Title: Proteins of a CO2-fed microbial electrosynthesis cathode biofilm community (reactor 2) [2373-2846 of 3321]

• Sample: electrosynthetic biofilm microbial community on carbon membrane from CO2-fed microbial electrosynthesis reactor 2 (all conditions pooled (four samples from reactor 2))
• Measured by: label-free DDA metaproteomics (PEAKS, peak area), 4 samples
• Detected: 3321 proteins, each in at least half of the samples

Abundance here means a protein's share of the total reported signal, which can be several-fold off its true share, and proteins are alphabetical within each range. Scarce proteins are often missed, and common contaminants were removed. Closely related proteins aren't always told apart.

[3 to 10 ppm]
Gene or accession,Protein name
CIMENPAC_02158,Malate dehydrogenase
CIMENPAC_02180,Phosphoglycerate kinase
CIMENPAC_02657,Bifunctional polymyxin resistance protein ArnA
CIMENPAC_02665,Glutamate-pyruvate aminotransferase AlaA
CIMENPAC_02798,Acetoacetyl-CoA reductase
CIMENPAC_03198,Inositol 2-dehydrogenase/D-chiro-inositol 3-dehydrogenase
CIMENPAC_04257,Adenosylhomocysteinase
CIMENPAC_04352,hypothetical protein
CIMENPAC_04579,Putative outer membrane protein
CIMENPAC_04680,hypothetical protein
CIMENPAC_05170,hypothetical protein
CIMENPAC_05285,Enolase
CIMENPAC_05605,Fructose-bisphosphate aldolase
CIMENPAC_06965,Outer membrane protein assembly factor BamA
CIMENPAC_08861,hypothetical protein
CIMENPAC_09011,SusD-like protein P2
CIMENPAC_09137,1-pyrroline-5-carboxylate dehydrogenase 2
CIMENPAC_09204,hypothetical protein
CIMENPAC_09339,NAD-specific glutamate dehydrogenase
CIMENPAC_09706,DNA-directed RNA polymerase subunit beta
CIMENPAC_10246,O-acetylserine sulfhydrylase
CIMENPAC_102842,SusD-like protein P38
CIMENPAC_103769,TonB-dependent receptor P3
CIMENPAC_105191,hypothetical protein
CIMENPAC_105249,hypothetical protein
CIMENPAC_10606,Acetolactate synthase large subunit
CIMENPAC_10624,hypothetical protein
CIMENPAC_10662,Glutamyl-tRNA(Gln) amidotransferase subunit A
CIMENPAC_10681,NH(3)-dependent NAD(+) synthetase
CIMENPAC_10703,Imidazolonepropionase
CIMENPAC_107887,TonB-dependent receptor P3
CIMENPAC_10803,Signal recognition particle receptor FtsY
CIMENPAC_108627,Putative K(+)-stimulated pyrophosphate-energized sodium pump
CIMENPAC_10908,putative fused nickel transport protein LarMN
CIMENPAC_109277,hypothetical protein
CIMENPAC_109392,Glyceraldehyde-3-phosphate dehydrogenase
CIMENPAC_109548,hypothetical protein
CIMENPAC_109947,Reverse rubrerythrin-1
CIMENPAC_110325,50S ribosomal protein L11
CIMENPAC_110329,DNA-directed RNA polymerase subunit beta
CIMENPAC_11045,hypothetical protein
CIMENPAC_111032,hypothetical protein
CIMENPAC_11108,hypothetical protein
CIMENPAC_11111,hypothetical protein
CIMENPAC_111275,N-acetylglucosamine-6-phosphate deacetylase
CIMENPAC_11152,hypothetical protein
CIMENPAC_11255,Aspartate 1-decarboxylase
CIMENPAC_11268,NADP-dependent isopropanol dehydrogenase
CIMENPAC_11302,hypothetical protein
CIMENPAC_11316,hypothetical protein
CIMENPAC_11351,hypothetical protein
CIMENPAC_11369,Thioredoxin reductase
CIMENPAC_11405,hypothetical protein
CIMENPAC_11456,hypothetical protein
CIMENPAC_114708,hypothetical protein
CIMENPAC_11521,hypothetical protein
CIMENPAC_11544,putative adenylyltransferase/sulfurtransferase MoeZ
CIMENPAC_11554,hypothetical protein
CIMENPAC_11591,hypothetical protein
CIMENPAC_11628,Vitamin B12 import ATP-binding protein BtuD
CIMENPAC_11666,Dipeptide transport system permease protein DppC
CIMENPAC_11796,hypothetical protein
CIMENPAC_11886,hypothetical protein
CIMENPAC_11899,hypothetical protein
CIMENPAC_119153,Malate dehydrogenase
CIMENPAC_12004,hypothetical protein
CIMENPAC_121192,Fumarate reductase iron-sulfur subunit
CIMENPAC_12151,DNA topoisomerase 6 subunit B
CIMENPAC_12245,GTP cyclohydrolase FolE2
CIMENPAC_12329,Lysine--tRNA ligase
CIMENPAC_123707,hypothetical protein
CIMENPAC_12415,dTDP-4-dehydrorhamnose reductase
CIMENPAC_124322,hypothetical protein
CIMENPAC_125020,hypothetical protein
CIMENPAC_125450,hypothetical protein
CIMENPAC_126845,Aldehyde-alcohol dehydrogenase
CIMENPAC_12906,Pyrophosphate--fructose 6-phosphate 1-phosphotransferase
CIMENPAC_12909,50S ribosomal protein L7/L12
CIMENPAC_130072,hypothetical protein
CIMENPAC_130204,Glucokinase
CIMENPAC_130218,Methylmalonyl-CoA mutase large subunit
CIMENPAC_130468,TonB-dependent receptor P26
CIMENPAC_130852,Galactokinase
CIMENPAC_131517,Alpha-L-rhamnosidase
CIMENPAC_131968,Cytosol non-specific dipeptidase
CIMENPAC_131998,DNA-directed RNA polymerase subunit beta
CIMENPAC_132036,Pyrophosphate--fructose 6-phosphate 1-phosphotransferase
CIMENPAC_132170,SusD-like protein P2
CIMENPAC_132460,hypothetical protein
CIMENPAC_13253,Respiratory nitrate reductase 1 alpha chain
CIMENPAC_132821,Single-stranded DNA-binding protein
CIMENPAC_132827,Fumarate reductase iron-sulfur subunit
CIMENPAC_132983,hypothetical protein
CIMENPAC_133111,hypothetical protein
CIMENPAC_133118,Pyruvate phosphate dikinase
CIMENPAC_133193,hypothetical protein
CIMENPAC_133233,Malate dehydrogenase
CIMENPAC_133519,Inositol 2-dehydrogenase/D-chiro-inositol 3-dehydrogenase
CIMENPAC_13720,Fused isobutyryl-CoA mutase
CIMENPAC_137946,Branched-chain-amino-acid aminotransferase
CIMENPAC_140644,Flavodoxin
CIMENPAC_140824,hypothetical protein
CIMENPAC_143001,SusD-like protein
CIMENPAC_145322,hypothetical protein
CIMENPAC_145873,Thiol-disulfide oxidoreductase ResA
CIMENPAC_146155,Fumarate reductase iron-sulfur subunit
CIMENPAC_146201,Nicotinate dehydrogenase medium molybdopterin subunit
CIMENPAC_146204,Carbon monoxide dehydrogenase medium chain
CIMENPAC_146708,hypothetical protein
CIMENPAC_146860,hypothetical protein
CIMENPAC_146927,Membrane protein YdfJ
CIMENPAC_147290,TonB-dependent receptor P3
CIMENPAC_147438,50S ribosomal protein L11
CIMENPAC_148950,Carboxynorspermidine synthase
CIMENPAC_149114,Na(+)-translocating NADH-quinone reductase subunit F
CIMENPAC_150501,Fructose-bisphosphate aldolase
CIMENPAC_15132,50S ribosomal protein L23
CIMENPAC_152549,putative glycine dehydrogenase (decarboxylating) subunit 2
CIMENPAC_152560,ATP synthase subunit alpha
CIMENPAC_153250,Dipeptidyl aminopeptidase BIII
CIMENPAC_15417,(R)-specific enoyl-CoA hydratase
CIMENPAC_156709,hypothetical protein
CIMENPAC_15950,hypothetical protein
CIMENPAC_163317,Phosphoglycerate kinase
CIMENPAC_164915,Hydroxylamine reductase
CIMENPAC_165368,Caffeate CoA-transferase
CIMENPAC_165581,Adenylylsulfate reductase subunit alpha
CIMENPAC_165618,hypothetical protein
CIMENPAC_169332,S-adenosylmethionine synthase
CIMENPAC_170596,Trigger factor
CIMENPAC_171979,Putative K(+)-stimulated pyrophosphate-energized sodium pump
CIMENPAC_173373,Oligopeptide transport system permease protein OppC
CIMENPAC_173620,hypothetical protein
CIMENPAC_174196,4-hydroxybutyryl-CoA dehydratase/vinylacetyl-CoA-Delta-isomerase
CIMENPAC_174288,Malate dehydrogenase
CIMENPAC_174646,hypothetical protein
CIMENPAC_175742,Pyruvate:ferredoxin oxidoreductase
CIMENPAC_176105,Chemotaxis protein CheA
CIMENPAC_176725,Fructose-bisphosphate aldolase
CIMENPAC_17702,L-glyceraldehyde 3-phosphate reductase
CIMENPAC_17889,4 4'-diaponeurosporen-aldehyde dehydrogenase
CIMENPAC_17908,Dipeptidyl-peptidase 5
CIMENPAC_17931,putative glycine dehydrogenase (decarboxylating) subunit 2
CIMENPAC_17950,Protein translocase subunit SecF
CIMENPAC_18248,Purine-binding protein
CIMENPAC_18941,putative sugar-binding periplasmic protein
CIMENPAC_20355,hypothetical protein
CIMENPAC_20719,Dihydrolipoyl dehydrogenase
CIMENPAC_20881,Chaperone protein DnaK
CIMENPAC_22296,Molybdenum-pterin-binding protein 2
CIMENPAC_23471,Glyceraldehyde-3-phosphate dehydrogenase
CIMENPAC_24180,Phosphoenolpyruvate carboxykinase (ATP)
CIMENPAC_25828,Putative aminopeptidase YsdC
CIMENPAC_27230,TonB-dependent receptor P26
CIMENPAC_28051,PEP-dependent dihydroxyacetone kinase 2 ADP-binding subunit DhaL
CIMENPAC_28396,hypothetical protein
CIMENPAC_28439,Cobalt-precorrin-4 C(11)-methyltransferase
CIMENPAC_28447,hypothetical protein
CIMENPAC_28461,hypothetical protein
CIMENPAC_28936,hypothetical protein
CIMENPAC_29379,hypothetical protein
CIMENPAC_29652,Isatin hydrolase
CIMENPAC_29788,V-type sodium ATPase subunit D
CIMENPAC_31350,hypothetical protein
CIMENPAC_31791,hypothetical protein
CIMENPAC_32027,hypothetical protein
CIMENPAC_33475,hypothetical protein
CIMENPAC_33832,2-dehydro-3-deoxy-D-gluconate 5-dehydrogenase
CIMENPAC_34034,hypothetical protein
CIMENPAC_38139,Ion-translocating oxidoreductase complex subunit C
CIMENPAC_38467,Tryptophanase 1
CIMENPAC_39622,Glycerate dehydrogenase
CIMENPAC_44124,Ferredoxin--NADP reductase
CIMENPAC_45092,30S ribosomal protein S10
CIMENPAC_45190,hypothetical protein
CIMENPAC_45289,1 3-propanediol dehydrogenase
CIMENPAC_45688,Hydroxypyruvate reductase
CIMENPAC_45976,hypothetical protein
CIMENPAC_46738,hypothetical protein
CIMENPAC_47277,Autoinducer 2-binding protein LsrB
CIMENPAC_48160,Acetolactate synthase isozyme 3 large subunit
CIMENPAC_48236,Histidine biosynthesis bifunctional protein HisB
CIMENPAC_48330,Pyruvate dehydrogenase E1 component
CIMENPAC_49248,50S ribosomal protein L7/L12
CIMENPAC_49277,Histidinol-phosphate aminotransferase
CIMENPAC_49630,hypothetical protein
CIMENPAC_50601,Putative superoxide reductase
CIMENPAC_50772,hypothetical protein
CIMENPAC_50858,hypothetical protein
CIMENPAC_51247,TonB-dependent receptor P26
CIMENPAC_51435,Glycerate dehydrogenase
CIMENPAC_51487,Glycerate dehydrogenase
CIMENPAC_51579,Periplasmic nitrate reductase
CIMENPAC_51644,S-ribosylhomocysteine lyase
CIMENPAC_51782,hypothetical protein
CIMENPAC_51847,Adenine phosphoribosyltransferase
CIMENPAC_51849,Protein translocase subunit SecF
CIMENPAC_52146,UDP-glucose 4-epimerase
CIMENPAC_52290,Coenzyme A biosynthesis bifunctional protein CoaBC
CIMENPAC_52345,50S ribosomal protein L13
CIMENPAC_52380,50S ribosomal protein L3
CIMENPAC_55542,NADH peroxidase
CIMENPAC_55750,Coenzyme A disulfide reductase
CIMENPAC_56320,NADH:quinone reductase
CIMENPAC_56329,Lysine--tRNA ligase
CIMENPAC_56612,ATP-dependent zinc metalloprotease FtsH
CIMENPAC_56672,hypothetical protein
CIMENPAC_56711,Methionine import ATP-binding protein MetN
CIMENPAC_56764,hypothetical protein
CIMENPAC_56831,Flavodoxin
CIMENPAC_57094,Acyl-CoA dehydrogenase short-chain specific
CIMENPAC_57348,Methyl-accepting chemotaxis protein 4
CIMENPAC_57383,Meso-diaminopimelate D-dehydrogenase
CIMENPAC_57532,hypothetical protein
CIMENPAC_57535,hypothetical protein
CIMENPAC_57648,Oligopeptide transport system permease protein OppC
CIMENPAC_57733,Ferredoxin-type protein NapF
CIMENPAC_57836,Pyruvate:ferredoxin oxidoreductase
CIMENPAC_58399,Carboxynorspermidine synthase
CIMENPAC_58589,hypothetical protein
CIMENPAC_58906,hypothetical protein
CIMENPAC_59101,putative symporter YodF
CIMENPAC_59163,Ureidoglycolate lyase
CIMENPAC_59190,Bifunctional protein PyrR
CIMENPAC_59193,Diaminopimelate epimerase
CIMENPAC_59196,Extracellular matrix regulatory protein A
CIMENPAC_59248,5-methylthioadenosine/S-adenosylhomocysteine deaminase
CIMENPAC_59330,Hydroxyacylglutathione hydrolase GloC
CIMENPAC_59362,Penicillin-binding protein 1F
CIMENPAC_59380,D-tagatose-1 6-bisphosphate aldolase subunit GatY
CIMENPAC_59444,60 kDa chaperonin
CIMENPAC_59578,Transcription termination/antitermination protein NusA
CIMENPAC_59584,Regulator of sigma-W protease RasP
CIMENPAC_59674,NADH:quinone reductase
CIMENPAC_59675,3-oxoacyl-[acyl-carrier-protein] synthase 3 protein 1
CIMENPAC_59744,Lactate utilization protein B
CIMENPAC_63093,hypothetical protein
CIMENPAC_64239,Epimerase family protein
CIMENPAC_64260,Succinate--CoA ligase
CIMENPAC_64333,Magnetosome protein MamM
CIMENPAC_64483,hypothetical protein
CIMENPAC_64501,Hexaprenyl-diphosphate synthase large subunit ((2E 6E)-farnesyl-diphosphate specific)
CIMENPAC_64529,50S ribosomal protein L1
CIMENPAC_64548,30S ribosomal protein S10
CIMENPAC_64559,50S ribosomal protein L14
CIMENPAC_64563,30S ribosomal protein S8
CIMENPAC_64582,UDP-N-acetylmuramoyl-L-alanyl-D-glutamate--2 6-diaminopimelate ligase
CIMENPAC_64682,hypothetical protein
CIMENPAC_64703,putative protein YlbL
CIMENPAC_64769,Glutamyl-tRNA(Gln) amidotransferase subunit A
CIMENPAC_64770,Aspartyl/glutamyl-tRNA(Asn/Gln) amidotransferase subunit B
CIMENPAC_64797,Phosphoribosyl isomerase A
CIMENPAC_64911,Potassium transporter KimA
CIMENPAC_64946,Vitamin B12-dependent ribonucleotide reductase
CIMENPAC_65012,putative protein
CIMENPAC_65385,1-pyrroline-5-carboxylate dehydrogenase
CIMENPAC_65590,L-allo-threonine aldolase
CIMENPAC_65615,Aminomethyltransferase
CIMENPAC_65626,Phosphoribosylformylglycinamidine cyclo-ligase
CIMENPAC_65741,Sensory transduction protein regX3
CIMENPAC_65843,hypothetical protein
CIMENPAC_65880,hypothetical protein
CIMENPAC_65951,hypothetical protein
CIMENPAC_65957,hypothetical protein
CIMENPAC_66025,ATP-dependent 6-phosphofructokinase 2
CIMENPAC_66102,hypothetical protein
CIMENPAC_66232,Oxygen regulatory protein NreC
CIMENPAC_66250,Glutamate decarboxylase
CIMENPAC_66267,hypothetical protein
CIMENPAC_66357,hypothetical protein
CIMENPAC_66448,NAD-dependent dihydropyrimidine dehydrogenase subunit PreA
CIMENPAC_66450,hypothetical protein
CIMENPAC_66492,hypothetical protein
CIMENPAC_67540,hypothetical protein
CIMENPAC_69225,hypothetical protein
CIMENPAC_73285,TonB-dependent receptor P3
CIMENPAC_75475,hypothetical protein
CIMENPAC_75939,Autoinducer 2-binding protein LsrB
CIMENPAC_77704,hypothetical protein
CIMENPAC_78279,DNA-directed RNA polymerase subunit beta
CIMENPAC_81083,Putative oxidoreductase YgfK
CIMENPAC_82331,Malate dehydrogenase
CIMENPAC_83963,Glycerol dehydrogenase
CIMENPAC_84120,ATP synthase subunit delta
CIMENPAC_84121,ATP synthase subunit b
CIMENPAC_85266,hypothetical protein
CIMENPAC_86593,Elongation factor Tu
CIMENPAC_88127,Transaldolase
CIMENPAC_89339,50S ribosomal protein L7/L12
CIMENPAC_91067,Hydroxylamine reductase
CIMENPAC_92442,K(+)-stimulated pyrophosphate-energized proton pump
CIMENPAC_93397,Putative K(+)-stimulated pyrophosphate-energized sodium pump
CIMENPAC_93398,Malate dehydrogenase
CIMENPAC_94356,hypothetical protein
CIMENPAC_97117,hypothetical protein
CIMENPAC_98339,Bifunctional purine biosynthesis protein PurH
CIMENPAC_98783,Aldose 1-epimerase

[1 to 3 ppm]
Id,Protein name
CIMENPAC_02494,Toluene efflux pump periplasmic linker protein TtgA
CIMENPAC_04292,Ferredoxin-dependent glutamate synthase 1
CIMENPAC_04770,hypothetical protein
CIMENPAC_09698,Elongation factor Tu
CIMENPAC_09724,Protein RecA
CIMENPAC_101121,hypothetical protein
CIMENPAC_103348,ATP synthase subunit beta
CIMENPAC_103569,Triosephosphate isomerase
CIMENPAC_103984,Formylmethanofuran--tetrahydromethanopterin formyltransferase
CIMENPAC_10591,Aspartate carbamoyltransferase
CIMENPAC_108128,Superoxide dismutase
CIMENPAC_10820,hypothetical protein
CIMENPAC_10957,Endonuclease MutS2
CIMENPAC_11019,hypothetical protein
CIMENPAC_11041,hypothetical protein
CIMENPAC_11122,30S ribosomal protein S8
CIMENPAC_111456,Pyruvate kinase
CIMENPAC_111689,hypothetical protein
CIMENPAC_11426,hypothetical protein
CIMENPAC_114765,Soluble hydrogenase 42 kDa subunit
CIMENPAC_11734,hypothetical protein
CIMENPAC_119037,hypothetical protein
CIMENPAC_11931,hypothetical protein
CIMENPAC_12024,Succinate--CoA ligase
CIMENPAC_12027,2-oxoglutarate oxidoreductase subunit KorA
CIMENPAC_12226,hypothetical protein
CIMENPAC_12337,hypothetical protein
CIMENPAC_126770,Triosephosphate isomerase
CIMENPAC_12878,Protein RecA
CIMENPAC_131074,Aldose 1-epimerase
CIMENPAC_13192,Bifunctional purine biosynthesis protein PurH
CIMENPAC_132169,hypothetical protein
CIMENPAC_132772,hypothetical protein
CIMENPAC_133261,hypothetical protein
CIMENPAC_133633,hypothetical protein
CIMENPAC_138366,Alcohol dehydrogenase
CIMENPAC_140607,Elongation factor G
CIMENPAC_140972,hypothetical protein
CIMENPAC_142448,Single-stranded DNA-binding protein
CIMENPAC_143938,GTP-binding protein TypA/BipA
CIMENPAC_149053,Crotonobetainyl-CoA reductase
CIMENPAC_149594,S-layer protein SlpA
CIMENPAC_15142,50S ribosomal protein L5
CIMENPAC_152558,ATP synthase subunit beta
CIMENPAC_15262,Cytochrome c4
CIMENPAC_15327,Intermembrane phospholipid transport system lipoprotein MlaA
CIMENPAC_158672,Sulfite reductase dissimilatory-type subunit beta
CIMENPAC_159021,Hydroxylamine reductase
CIMENPAC_159396,10 kDa chaperonin
CIMENPAC_160756,30S ribosomal protein S1
CIMENPAC_164879,Elongation factor G mitochondrial
CIMENPAC_166995,hypothetical protein
CIMENPAC_167195,Propanediol dehydratase small subunit
CIMENPAC_172179,Tol-Pal system protein TolQ
CIMENPAC_172291,hypothetical protein
CIMENPAC_173128,N-acetyl-gamma-glutamyl-phosphate reductase
CIMENPAC_173733,Phosphoenolpyruvate carboxykinase (ATP)
CIMENPAC_174235,TonB-dependent receptor SusC
CIMENPAC_174838,hypothetical protein
CIMENPAC_175098,Alpha-L-rhamnosidase
CIMENPAC_175933,LPS-assembly protein LptD
CIMENPAC_175961,hypothetical protein
CIMENPAC_176729,Inosose dehydratase
CIMENPAC_177073,DNA-binding protein HRm
CIMENPAC_177607,hypothetical protein
CIMENPAC_18242,hypothetical protein
CIMENPAC_19374,Putative aminopeptidase YsdC
CIMENPAC_20144,Dihydroorotate dehydrogenase
CIMENPAC_21066,DNA-directed RNA polymerase subunit beta
CIMENPAC_22388,Ketol-acid reductoisomerase (NADP(+))
CIMENPAC_24065,hypothetical protein
CIMENPAC_24383,hypothetical protein
CIMENPAC_24543,hypothetical protein
CIMENPAC_28333,3-dehydroquinate dehydratase
CIMENPAC_28550,hypothetical protein
CIMENPAC_28620,Purine nucleoside phosphoramidase
CIMENPAC_29011,hypothetical protein
CIMENPAC_31051,Threonine synthase
CIMENPAC_32012,hypothetical protein
CIMENPAC_32200,ABC transporter periplasmic-binding protein YtfQ
CIMENPAC_33427,Phage shock protein A
CIMENPAC_36940,hypothetical protein
CIMENPAC_37179,hypothetical protein
CIMENPAC_37636,Arginine-binding extracellular protein ArtP
CIMENPAC_37659,Glutaconate CoA-transferase subunit B
CIMENPAC_38016,60 kDa chaperonin
CIMENPAC_38594,Elongation factor G
CIMENPAC_39060,4-hydroxy-3-methylbut-2-enyl diphosphate reductase
CIMENPAC_40658,hypothetical protein
CIMENPAC_42977,Adenylosuccinate synthetase
CIMENPAC_44671,Fumarate reductase flavoprotein subunit
CIMENPAC_48772,hypothetical protein
CIMENPAC_49247,DNA-directed RNA polymerase subunit beta
CIMENPAC_51369,Chaperone protein ClpB
CIMENPAC_51580,NADP-reducing hydrogenase subunit HndC
CIMENPAC_51633,hypothetical protein
CIMENPAC_51929,Septum site-determining protein MinD
CIMENPAC_51942,Transaldolase
CIMENPAC_52164,Glucose-1-phosphate thymidylyltransferase 1
CIMENPAC_52350,50S ribosomal protein L17
CIMENPAC_52375,50S ribosomal protein L22
CIMENPAC_52552,Acid shock protein
CIMENPAC_53446,hypothetical protein
CIMENPAC_54898,Pyruvate carboxylase
CIMENPAC_55316,hypothetical protein
CIMENPAC_56012,Corrinoid adenosyltransferase
CIMENPAC_56241,Adenylate kinase
CIMENPAC_56252,50S ribosomal protein L14
CIMENPAC_56260,50S ribosomal protein L23
CIMENPAC_56274,50S ribosomal protein L11
CIMENPAC_56393,Histidine ammonia-lyase
CIMENPAC_56477,CTP synthase
CIMENPAC_56575,hypothetical protein
CIMENPAC_56585,Acyl-CoA dehydrogenase short-chain specific
CIMENPAC_56734,DNA gyrase subunit B
CIMENPAC_56778,High-affinity branched-chain amino acid transport ATP-binding protein LivF
CIMENPAC_57105,Glycerol dehydrogenase
CIMENPAC_58516,ATP phosphoribosyltransferase regulatory subunit
CIMENPAC_58547,hypothetical protein
CIMENPAC_58593,hypothetical protein
CIMENPAC_58607,Glutamyl-tRNA(Gln) amidotransferase subunit A
CIMENPAC_58929,hypothetical protein
CIMENPAC_59089,Tryptophan synthase alpha chain
CIMENPAC_59219,Riboflavin biosynthesis protein RibBA
CIMENPAC_59245,S-methyl-5'-thioinosine phosphorylase
CIMENPAC_59422,hypothetical protein
CIMENPAC_59502,Tryptophan--tRNA ligase
CIMENPAC_59539,Cytosol aminopeptidase
CIMENPAC_59817,hypothetical protein
CIMENPAC_59858,Sporulation thiol-disulfide oxidoreductase A
CIMENPAC_59984,hypothetical protein
CIMENPAC_61890,hypothetical protein
CIMENPAC_62033,60 kDa chaperonin
CIMENPAC_62692,Tol-Pal system protein TolQ
CIMENPAC_64202,Phosphoglucosamine mutase
CIMENPAC_64213,Oligopeptide transport ATP-binding protein OppD
CIMENPAC_64330,Phosphomannomutase/phosphoglucomutase
CIMENPAC_64399,hypothetical protein
CIMENPAC_64412,hypothetical protein
CIMENPAC_64584,UDP-N-acetylmuramoylalanine--D-glutamate ligase
CIMENPAC_64591,Cell division protein SepF
CIMENPAC_64596,Pyruvate kinase
CIMENPAC_64637,N-acetylcysteine deacetylase
CIMENPAC_64684,Serine/threonine-protein kinase PknG
CIMENPAC_64745,ATP synthase epsilon chain
CIMENPAC_65052,Delta-aminolevulinic acid dehydratase
CIMENPAC_65130,Bifunctional riboflavin kinase/FMN adenylyltransferase
CIMENPAC_65142,Proline--tRNA ligase
CIMENPAC_65263,hypothetical protein
CIMENPAC_65695,Guanine/hypoxanthine permease PbuG
CIMENPAC_65929,Isoleucine--tRNA ligase
CIMENPAC_65955,1 4-dihydroxy-2-naphthoyl-CoA synthase
CIMENPAC_66235,hypothetical protein
CIMENPAC_66390,Multidrug resistance protein MdtC
CIMENPAC_66708,Carboxynorspermidine synthase
CIMENPAC_67499,hypothetical protein
CIMENPAC_67920,hypothetical protein
CIMENPAC_68840,hypothetical protein
CIMENPAC_69021,Peroxiredoxin
CIMENPAC_69287,hypothetical protein
CIMENPAC_74707,hypothetical protein
CIMENPAC_77920,TonB-dependent receptor P3
CIMENPAC_82467,hypothetical protein
CIMENPAC_82679,Aldehyde oxidoreductase
CIMENPAC_83771,Elongation factor G
CIMENPAC_84269,ATP synthase subunit c
CIMENPAC_84732,hypothetical protein
CIMENPAC_86103,L-cystine-binding protein FliY
CIMENPAC_87609,hypothetical protein
CIMENPAC_88671,Phosphoenolpyruvate carboxykinase (ATP)
CIMENPAC_90635,Glyceraldehyde-3-phosphate dehydrogenase
CIMENPAC_91519,DNA-directed RNA polymerase subunit beta'
CIMENPAC_95512,Oligopeptide-binding protein SarA
CIMENPAC_97480,DNA-binding protein HU
CIMENPAC_97683,hypothetical protein
CIMENPAC_97934,Triosephosphate isomerase
CIMENPAC_99769,Formate hydrogenlyase subunit 5